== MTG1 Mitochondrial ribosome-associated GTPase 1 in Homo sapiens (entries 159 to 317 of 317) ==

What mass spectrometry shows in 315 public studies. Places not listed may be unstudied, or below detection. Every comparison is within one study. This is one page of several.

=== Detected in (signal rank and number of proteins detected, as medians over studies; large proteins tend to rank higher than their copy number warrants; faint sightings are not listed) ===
• iPSC-derived cardiac cells	no. 4100 of 6800 (1 study)
• A2780 cells	no. 4400 of 7600 (2 studies, 4000 to 4800)
• SD-1 cells	no. 3800 of 5700 (1 study)
• blood outgrowth endothelial cells	no. 4600 of 8300 (1 study)
• cultured cancer cells	no. 4600 of 8300 (1 study)
• H441 cells	no. 4400 of 7700 (2 studies, 3900 to 5000)
• SK-MEL-2 cells	no. 4100 of 6600 (1 study)
• lung	no. 4800 of 8800 (1 study)
• cultured adipocytes	no. 3900 of 6000 (1 study)
• skin organoid epidermis	no. 4300 of 7100 (1 study)
• 1321N1 cells	no. 5300 of 11000 (1 study)
• pericytes (Homo sapiens with Human immunodeficiency virus 1 with Severe acute respiratory syndrome coronavirus 2)	no. 4200 of 6500 (1 study)
• astrocytes	no. 3900 of 5600 (1 study)
• astrocytes (Homo sapiens with Human immunodeficiency virus 1 with Severe acute respiratory syndrome coronavirus 2)	no. 3900 of 5600 (1 study)
• T47D cells	no. 3900 of 5600 (1 study)
• MDA-MB-231-LM2 cells	no. 3900 of 5600 (1 study)
• JJN-3 cells	no. 4800 of 8400 (1 study)
• OVCAR-8 cells	no. 4200 of 6600 (1 study)
• prostate cancer organoids	no. 4400 of 7100 (1 study)
• RKO cells	no. 4400 of 7200 (2 studies, 4400 to 4500)
• PC-3 cells	no. 4600 of 7700 (2 studies, 4200 to 5000)
• pericytes (Homo sapiens with Severe acute respiratory syndrome coronavirus 2)	no. 4200 of 6500 (1 study)
• COR-L24 cells	no. 4800 of 8500 (1 study)
• 1BR3-hTERT cells	no. 4500 of 7400 (1 study)
• patient-derived tumoroids	no. 4300 of 6600 (1 study)
• foreskin fibroblasts	no. 4500 of 7200 (1 study)
• cardiac endothelial cells	no. 4800 of 8400 (1 study)
• brain endothelial cells	no. 4900 of 8500 (1 study)
• leukemic stem/progenitor cells	no. 4700 of 7800 (1 study)
• fibroblasts (Homo sapiens with Murine respirovirus)	no. 4500 of 7300 (1 study)
• hTERT RPE-1 cells	no. 4700 of 7800 (2 studies, 3800 to 5500)
• PEO1 cells	no. 4200 of 6300 (1 study)
• A673 cells	no. 4200 of 6300 (1 study)
• AML cells	no. 4300 of 6600 (1 study)
• neural stem cells	no. 4900 of 8400 (2 studies, 3600 to 6100)
• iPSC-derived astrocytes	no. 4400 of 6800 (3 studies, 2800 to 4400)
• iPSC-derived dopaminergic neurons	no. 5000 of 8800 (1 study)
• T-REx-293 cells	no. 5000 of 8900 (1 study)
• Huh7 cells (Homo sapiens with SARS coronavirus)	no. 4300 of 6500 (1 study)
• AsPC-1 cells	no. 4400 of 6700 (1 study)
• A549-ACE2 cells	no. 4300 of 6300 (1 study)
• kidney cortex	no. 4200 of 6200 (1 study)
• umbilical vein endothelial cells	no. 4200 of 6200 (2 studies, 4000 to 4500)
• pancreatic islets	no. 4500 of 6900 (1 study)
• head and neck squamous cell carcinoma tumor	no. 5200 of 9200 (1 study)
• trophectoderm-like cells	no. 5100 of 8600 (1 study)
• lung adenocarcinoma cells	no. 4600 of 7100 (2 studies, 3400 to 5800)
• colorectal tumor	no. 5500 of 10000 (1 study)
• U937 cells	no. 4700 of 7300 (1 study)
• synovial membrane	no. 4600 of 7000 (1 study)
• SNU-C5 cells (Homo sapiens with Escherichia coli)	no. 5300 of 9100 (1 study)
• SNU-C5 cells	no. 4900 of 8000 (1 study)
• PSN1 cells	no. 5200 of 8900 (1 study)
• A549-ACE2 cells (Homo sapiens with Severe acute respiratory syndrome coronavirus 2)	no. 4400 of 6300 (1 study)
• liver sinusoidal endothelial cells	no. 4600 of 6800 (1 study)
• lentoid bodies	no. 5200 of 8700 (1 study)
• HAP1 cells	no. 4800 of 7400 (6 studies, 3300 to 5600)
• EBC-1 cells	no. 4800 of 7100 (1 study)
• HEK293 Flp-In cells	no. 5300 of 8400 (1 study)
• HCT116 cells	no. 5200 of 8300 (7 studies, 1400 to 6300)
• ovarian tumor	no. 5500 of 8900 (1 study)
• medulloblastoma	no. 5300 of 8200 (1 study)
• medulloblastoma tumor	no. 5300 of 8300 (1 study)
• melanoma	no. 5000 of 7300 (1 study)
• GAMG cells	no. 5000 of 7400 (1 study)
• MEG-01 cells	no. 5100 of 7400 (1 study)
• colon organoids	no. 5100 of 7500 (1 study)
• LP-1 cells	no. 5500 of 8100 (1 study)
• iPSC-derived neurons	no. 5500 of 8200 (2 studies, 5400 to 5600)
• Merkel cell carcinoma xenograft tumor (Homo sapiens with Mus musculus)	no. 6500 of 11000 (1 study)

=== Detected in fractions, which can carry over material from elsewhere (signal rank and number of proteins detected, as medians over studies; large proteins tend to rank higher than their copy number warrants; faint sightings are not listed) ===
• HEK293T cells, mitochondria	no. 800 of 2700 (1 study)
• HEK293 cells, mitochondria	no. 1100 of 4200 (1 study)
• IMR-90 cells, insoluble fraction	no. 2000 of 7300 (1 study)

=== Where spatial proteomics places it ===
• mitochondrion	U2OS cells, Flp-In 293 cells, MRC-5 cells, fibroblasts, HFFF2 cells, liver, HEK293 cells, THP-1 cells, CFBE41o- cells

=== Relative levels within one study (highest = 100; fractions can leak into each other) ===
• autonomic ganglia cancer cell lines 100, biliary tract cancer cell lines 61, prostate cancer cell lines 59, pancreas cancer cell lines 49, down to haematopoietic and lymphoid cancer cell lines 21
• induced pluripotent stem cells 100, embryoid bodies 74, foreskin fibroblasts 48
• induced pluripotent stem cells 100, HT-29 cells 82, RKO cells 50
• SU.86.86 cells 100, TT cells 85, KYSE-270 cells 76, COR-L24 cells 37
• SK-N-AS cells 100, CAL-33 cells 88, HEK293T cells 83, Jurkat cells 20
• pelvis 100, vertebra 42
• HepG2 cells 100, HuH-6 cells 93, HuH-1 cells 64, SNU-182 cells 58, down to Huh7 cells 30
• SK-MEL-147 cells 100, SK-MEL-2 cells 83, NCI-H2030 cells 80, Jurkat cells 70, down to K562 cells 29
• HPAC cells 100, MIA PaCa-2 cells 62, PANC-1 cells 56, Panc 10.05 cells 51, down to SW1990 cells 19
• HepG2 cells 100, Huh-6 cells 93, PH5CH-LTm cells 77, PH5CM-LTb1 cells 73, down to Huh7 cells 30
• NOMO-1 cells 100, MOLM-16 cells 93, K562 cells 35
• fractions of MDA-MB-231 cells: motile vesicles 100, large extracellular vesicles 59, blebbisomes 39, small extracellular vesicles 17

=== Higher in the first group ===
• human A549 cells | NS1 G184R vs NS1 G184 virus (dsRNA-binding mutant, F103/M106 background) | quantified only in dsRBD mutant FM G184R (n=6)
• human HEK293T cells | HBO1 overexpression vs empty vector | quantified only in HBO1 overexpression (n=3)
• human HMC3 microglial cells | narciclasine (24 h) vs DMSO | 1.7× (n=3)
• H9 human embryonic stem cells differentiating into induced neurons by NGN2 induction | day 4 vs day 0 of neuronal differentiation | 1.4× (n=2)
• day-12 induced neurons derived from human H9 embryonic stem cells | FAM134A/B/C, TEX264 and CCPG1 quintuple knockout vs wild type | 1.3× (n=3)
• human induced pluripotent stem cells 201B7 vs human dermal fibroblasts HDF1388 in culture | iPSC 201B7 vs parental dermal fibroblasts | 3.9× (n=3)
• human KOLF2.1J iPSCs differentiated into neurons in culture | day 7 of neuronal differentiation vs undifferentiated iPSCs | 2.4× (n=5)
• human KOLF2.1J iPSCs differentiated into neurons in culture | day 10 of neuronal differentiation vs undifferentiated iPSCs | 3.6× (n=5)
• human KOLF2.1J iPSCs differentiated into neurons in culture | day 14 of neuronal differentiation vs undifferentiated iPSCs | 4.1× (n=5)
• human KOLF2.1J iPSCs differentiated into neurons in culture | day 21 of neuronal differentiation vs undifferentiated iPSCs | 3.9× (n=5)
• human KOLF2.1J iPSCs differentiated into neurons in culture | day 28 of neuronal differentiation vs undifferentiated iPSCs | 18× (n=5)
• human Ff-I01 iPSCs differentiated into hepatocyte-like cells in 2D culture | day 13 of differentiation vs day 0 iPSCs | 1.3× (n=3)
• human Ff-I01 iPSCs differentiated into hepatocyte-like cells in 2D culture | day 17 of differentiation vs day 0 iPSCs | 2.2× (n=2)
• human PaTu-8988T pancreatic cancer cells | 5 uM brequinar (24 h) vs DMSO | 1.3× (n=3)
• human SH-SY5Y neuroblastoma cells | differentiated vs undifferentiated, wild type | 1.7× (n=3)
• human SH-SY5Y neuroblastoma cells | retinoic acid in 10% FBS for 6 days vs undifferentiated | 1.8× (n=3)
• human SH-SY5Y neuroblastoma cells | retinoic acid in 3% FBS for 6 days vs undifferentiated | 2.5× (n=3)
• human SK-N-BE2 neuroblastoma cells | VZV infection (30 h) vs uninfected | 1.5× (n=4)
• human THP-1 cells | Semliki Forest virus infection vs mock | quantified only in SFV infected (n=4)
• human UM-Chor1 chordoma cells expressing Cas9 | TBXT-inhibiting DARPin D4 vs control DARPin E3_5, both with non-targeting sgRNA | 1.7× (n=3)

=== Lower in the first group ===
• human BxPC-3 pancreatic ductal adenocarcinoma cells | RS-35d (20 µM, 24 h) vs DMSO vehicle | quantified only in Control (n=3)
• cultured human cancer cells | IMT1 (48 h) vs untreated | 1.7× (n=5)
• human clear cell renal cell carcinoma (ccRCC) cell line cells | STBD1 siRNA knockdown vs control siRNA | 1.5× (n=3)
• human cultured cells | cysteine vs untreated | 1.6× (n=3)
• human neural stem cells differentiated in culture for 14 days vs human neural stem cells in culture | 14 days of differentiation (PBS) vs undifferentiated | 1.5× (n=3)
• human DU145 prostate cancer cells | GC7 vs untreated | quantified only in DU145 control (n=3)
• embryoid bodies differentiated from human hi12 iPSCs vs human hi12 induced pluripotent stem cells | embryoid bodies vs iPSCs | 1.4× (n=3)
• human HCT-116 colon cancer cells | CB093 (24 h) vs DMSO | 1.6× (n=4)
• mitochondria isolated from human HEK293 cells | GTPBP8 knockout vs wild type | 2.3× (n=3)
• human HEK293 cells | MFN2 knockout vs wild type | 1.6× (n=5)
• human HEK293 cells | COX6B1 knockout vs wild type | 2.1× (n=3)
• human HEK293 cells | ATP5F1B knockout vs wild type | 2.4× (n=3)
• human HEK293 wild-type cells | hypoxia (1% O2, 1 week) vs normoxia (21% O2) | 1.8× (n=3)
• human HEK cells with inducible His-tagged SPG7 | doxycycline-induced SPG7 E409Q vs uninduced (DMSO) | 1.6× (n=5)
• human HEK293T cells | chronic heat stress 39 °C for 1 day vs 37 °C, Hsp90α knockout | 1.9× (n=3)
• human HEK293T cells | chronic heat stress 39 °C for 4 days vs 37 °C, Hsp90α knockout | 1.7× (n=3)
• human HEK293T cells | chronic heat stress 39 °C for 1 day vs 37 °C, Hsp90β knockout | 1.9× (n=3)
• human HEK293T cells | chronic heat stress 39 °C for 4 days vs 37 °C, Hsp90β knockout | 1.7× (n=3)
• CD34-positive hematopoietic stem cells from mobilized peripheral blood of healthy donors, expanded in vitro | 14 days on 2D polystyrene vs day 0 | 1.8× (n=4)
• human HT-1080 fibrosarcoma cells | elesclomol with CuCl2 vs vehicle (DMSO) | 1.9× (n=3)
• human Huh7.5 hepatoma cells transduced with lentivirus | Zika virus infection vs mock, in empty-vector control cells | quantified only in control mock (n=4)
• induced hepatocytes differentiated from human iPSCs in culture vs human induced pluripotent stem cells | induced hepatocytes vs iPSCs, both control | 1.7× (n=5)
• H9 human embryonic stem cells differentiating into induced neurons by NGN2 induction | day 8 vs day 0 of neuronal differentiation | 1.5× (n=2)
• H9 human embryonic stem cells differentiating into induced neurons by NGN2 induction | day 10 vs day 0 of neuronal differentiation | 1.8× (n=2)
• H9 human embryonic stem cells differentiating into induced neurons by NGN2 induction | day 12 vs day 0 of neuronal differentiation | 1.9× (n=2)
• human iPSC-derived cells carrying doxycycline-inducible NGN2, cultured feeder-free | day 7 of neuronal induction vs undifferentiated iPSCs | 2.1× (n=3)
• human iPSC-derived cells carrying doxycycline-inducible NGN2, cultured feeder-free | day 14 of neuronal induction vs undifferentiated iPSCs | 1.9× (n=3)
• human MCF7 breast cancer cells | tamoxifen-resistant (TAMR) vs parental, both serum-starved and unstimulated | 2× (n=3)
• human PaTu-8902 pancreatic cancer cells | 5 uM brequinar (7 days) vs DMSO | 1.4× (n=3)
• human PC3 cells | compound T (48 h) vs DMSO | 2.2× (n=3)
• human PSN1 pancreatic cancer cells | JNJ-64619178 plus indisulam (96 h) vs DMSO | 2.2× (n=8)
• human RD embryonal rhabdomyosarcoma cells | STAU1 knockdown vs control | 4× (n=3)
• primary human retinal endothelial cells | miR-143 mimic vs scrambled control miRNA | 1.6× (n=4)
• in vitro differentiated human SGBS adipocytes | 10 µM TBBPA vs DMSO (8 days) | 3.8× (n=4)
• human SKOV3-IP1 ovarian cancer cells | 500 nM decitabine vs untreated | 3× (n=3)
• human SUM159 breast cancer cells | MZ1-resistant vs parental | 1.7× (n=4)
• human U251 glioblastoma cells under continuous temozolomide treatment | temozolomide for 21 days vs untreated | 1.5× (n=5)

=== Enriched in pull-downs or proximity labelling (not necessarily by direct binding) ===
• biotinylated DNA pull-downs from nuclear extracts of human glioblastoma stem cells | IQGAP3 promoter region 1 DNA pull-down vs control pull-down | 5.6× (n=2)
• biotinylated DNA pull-downs from nuclear extracts of human glioblastoma stem cells | IQGAP3 promoter region 2 DNA pull-down vs control pull-down | 6× (n=2)
• streptavidin pull-downs of biotinylated proteins from mitochondria of human HEK293 Flp-In T-REx cells expressing BirA* fusions | GTPBP8 S124A-BirA* vs mitochondrial targeting sequence-BirA* control | 8.9× (n=3)
• anti-FLAG pull-downs from mitochondria of human HEK293T Flp-In T-REx cells | GTPBP5::FLAG pull-down vs control HEK293T FLAG pull-down | quantified only in GTPBP5::FLAG bait (n=2)
• human 293T cells | organic solvent extraction of cross-linked nucleic acid-protein complexes vs total cell lysate | 6.2× (n=3)
• streptavidin pull-downs from human cells with doxycycline-induced NRAS Q61R expression after 14 days of senescence induction | 673A-MA probe pull-down vs DMSO no-probe control | quantified only in 673A-MA probe (n=4)

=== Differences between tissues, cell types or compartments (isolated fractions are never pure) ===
• Homo sapiens CD4+ T cells | membrane/organelle fraction vs cytosol, resting cells | 2.1× higher (n=3)
• Homo sapiens | fibroblasts vs iPSCs | 2.1× lower (n=3)
• Homo sapiens | foreskin fibroblasts vs H9 embryonic stem cells | 1.6× lower (n=3)
• Homo sapiens | foreskin fibroblasts vs HS980 embryonic stem cells | 1.4× lower (n=3)
• Homo sapiens | HepG2 cells vs PH5CH hepatocytes | 1.8× higher (n=3)
• extracellular vesicles from human MDA-MB-231 breast cancer cells | MoVes vs small EVs | 6.2× higher (n=3)
• human neural stem cells | nucleus vs whole cell input | 1.6× higher (n=4)
• human neural stem cells | nucleus vs cytosol | 1.8× higher (n=4)
• Homo sapiens | RKO cells vs iPSCs | 1.9× lower (n=3)
• Homo sapiens | skull vs pelvis | 1.7× lower (n=15)